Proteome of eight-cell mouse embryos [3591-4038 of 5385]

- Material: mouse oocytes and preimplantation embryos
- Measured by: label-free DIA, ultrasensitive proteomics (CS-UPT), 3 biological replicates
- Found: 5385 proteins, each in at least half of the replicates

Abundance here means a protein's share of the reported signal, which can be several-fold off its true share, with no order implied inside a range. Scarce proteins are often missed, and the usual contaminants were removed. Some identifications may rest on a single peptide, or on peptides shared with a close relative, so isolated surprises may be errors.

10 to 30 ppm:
- Abhd6
- Abl2
- Acacb
- Acadvl
- Acbd6
- Acsl3
- Actn2
- Actr10
- Adam17
- Add3
- Adi1
- Afg2a
- Alg8
- Amn1
- Anapc1
- Angel2
- Ankrd28
- Anks1a
- Ankzf1
- Arfgap1
- Arfip2
- Arl1
- Arrb2
- Ascc1
- Ascc3
- Asrgl1
- Ass1
- Atg101
- Atp6v0c
- Atpaf1
- Atrx
- Atxn3
- Aurkb
- Bach1
- Baiap2
- Bcar3
- Bloc1s5
- Bmp15
- Bod1
- Bsdc1
- Bud23
- Camkmt
- Casp8
- Ccdc12
- Ccdc43
- Ccdc51
- Ccdc93
- Ccna2
- Ccnb1
- Cd36
- Cd82
- Cdc25c
- Cdc40
- Cdk16
- Cdk9
- Cds2
- Cenph
- Cgas
- Chmp7
- Chtf18
- Ciao2a
- Ciapin1
- Ckap4
- Clip1
- Clvs2
- Cnnm4
- Col4a2
- Col6a6
- Commd3
- Coq3
- Cox17
- Cox6b2
- Cpap
- Cr1l
- Crls1
- Crtap
- Cux1
- Cwc15
- Cwf19l1
- Cyb561d2
- Cyb5r1
- Dazap1
- Dbil5
- Dcaf7
- Ddx20
- Ddx49
- Derl3
- Dhrs13
- Dimt1
- Dipk2a
- Dmgdh
- Dnaaf10
- Dop1a
- Dusp12
- Ebp
- Ech1
- Echdc2
- Ect2
- Eef1a2
- Elmo2
- Emc1
- Emc7
- Emd
- Enpp5
- Ensa
- Ep300
- Epn2
- Eral1
- Ero1a
- Ero1b
- Esco2
- Espl1
- Ess2
- Evi5
- Exosc1
- Exosc2
- Fabp7
- Fabp9
- Fadd
- Fam241b
- Fam83g
- Fastkd5
- Fbxo40
- Fem1b
- Fhod3
- Fn3krp
- Fut8
- Gaa
- Gabpa
- Gdap1
- Gemin7
- Gins1
- Gja4
- Gla
- Glcci1
- Gnb1
- Gnl3l
- Gpat2
- Gpatch11
- Gsk3a
- Gtf2a1
- Gtf2e2
- H1-0
- H2bc18
- Haus3
- Hbs1l
- Hells
- Hexim1
- Hmga1
- Hnrnpll
- Hpf1
- Hps5
- Hsf2bp
- Hyi
- Ifrd1
- Inha
- Ints3
- Ints9
- Ipo11
- Iqsec1
- Irf3
- Itfg1
- Jam3
- Jarid2
- Kctd10
- Kdm3a
- Kdm5b
- Keap1
- Kif13a
- Kin
- Klf5
- Klhl18
- Kras
- Kti12
- Larp7
- Lgalsl
- Lias
- Lima1
- Lin28a
- Lipt1
- Lrch4
- Luc7l3
- Luzp1
- Lzts1
- Map1b
- Map3k4
- Map4k4
- Mapk14
- Mapkap1
- Mastl
- Mbtd1
- Mcrs1
- Mctp2
- Mdp1
- Med20
- Med4
- Memo1
- Mesd
- Mgat4b
- Mgme1
- Mlh1
- Mospd2
- Mpdu1
- Mphosph6
- Mrpl13
- Mrpl17
- Mrpl18
- Mrpl24
- Mrpl4
- Mrpl40
- Mrpl41
- Mrpl57
- Mrps17
- Mrps26
- Mrps27
- Mrrf
- Mta1
- Mtf2
- Mto1
- Myo9b
- Naa38
- Nagk
- Nanos2
- Nbn
- Ncbp2
- Ndfip2
- Ndrg3
- Ndufaf3
- Ndufs6
- Nelfe
- Nfrkb
- Ngdn
- Nifk
- Nip7
- Nop16
- Nos1
- Nr5a2
- Nsd1
- Nsrp1
- Nsun4
- Ntpcr
- Nucb2
- Nudcd3
- Nudt3
- Ocrl
- Ogfod3
- Oog2
- Orc2
- Osbpl9
- Otud5
- Pacs2
- Pacsin3
- Pak1ip1
- Palm3
- Parg
- Parn
- Pdcl
- Pdlim7
- Pds5a
- Pds5b
- Pet117
- Pgbd5
- Phlpp2
- Pigu
- Pik3ca
- Pik3cb
- Plekhg3
- Pnkp
- Pof1b
- Pold3
- Polr1h
- Polr2k
- Pom121
- Ppfibp2
- Ppig
- Ppil2
- Ppil4
- Ppp1r11
- Ppp1r13b
- Ppp1r16b
- Ppp4r2
- Ppp4r3a
- Prep
- Prkd1
- Prmt3
- Prorsd1
- Prp4k
- Prpf38a
- Prrc2a
- Prss35
- Prxl2b
- Ptges2
- Ptpn12
- Pura
- Purb
- Q9CRC3 (UPF0235 protein C15orf40 homolog)
- Q9D9H8 (Mitochondrial protein C2orf69 homolog)
- Qrich1
- Rab17
- Rab3a
- Rab5if
- Rabgef1
- Rad21
- Rad50
- Rad51
- Rbbp5
- Rbks
- Rbm22
- Rbm34
- Rbm45
- Rbm5
- Rbpms2
- Rcor1
- Reep4
- Retreg2
- Rexo4
- Rhbdd1
- Rhbdf2
- Rint1
- Riox1
- Rnf115
- Rnf141
- Rnf24
- Rnf40
- Rnls
- Rnpep
- Rpp30
- Rsrc2
- Sbf1
- Scamp1
- Scmh1
- Scpep1
- Scyl1
- Sdf2
- Sdf2l1
- Sdf4
- Sdhaf2
- Sdhaf3
- Sdhc
- Sec61g
- Selenot
- Sf3b4
- Sf3b5
- Shb
- Siah2
- Slc11a2
- Slc25a19
- Slc26a2
- Slc27a4
- Slc38a10
- Slc39a10
- Slc44a1
- Slc4a7
- Slc6a8
- Slirp
- Smad2
- Smc5
- Smc6
- Snapin
- Snf8
- Snrpc
- Snrpf
- Snx2
- Snx5
- Sox15
- Spats2
- Spc24
- Spcs1
- Sptlc1
- Stam2
- Stard7
- Steap3
- Stim1
- Stk25
- Stn1
- Strbp
- Stx18
- Stx4
- Stxbp3
- Sumo3
- Syne3
- Sytl2
- Taf1c
- Tbc1d10b
- Tbrg4
- Tcf25
- Tdpoz5
- Tdrp
- Tex264
- Tfe3
- Tgs1
- Thoc1
- Thumpd3
- Timm21
- Timm29
- Tle4
- Tmed2
- Tmem209
- Tmem230
- Tmub1
- Tmx2
- Tom1
- Tomm22
- Topbp1
- Tp53rkb
- Tpm1
- Tpm4
- Traf2
- Trappc2
- Trim11
- Trim25
- Trim36
- Trir
- Trmt5
- Tsc22d4
- Ttc38
- Ttc39c
- Ttpal
- Ube2e1
- Ube2j2
- Ufm1
- Ugcg
- Ung
- Uqcc1
- Uros
- Utp20
- Utp4
- Vars2
- Vasp
- Virma
- Vps39
- Wdr20
- Wdr33
- Wdr44
- Wdr45b
- Xpot
- Yif1b
- Zbtb18
- Zc3h12c
- Zc3hc1
- Zcchc8
- Zdhhc20
- Zfand2b
- Znf148
- Znf428
- Znf451
- Znf593
- Znf830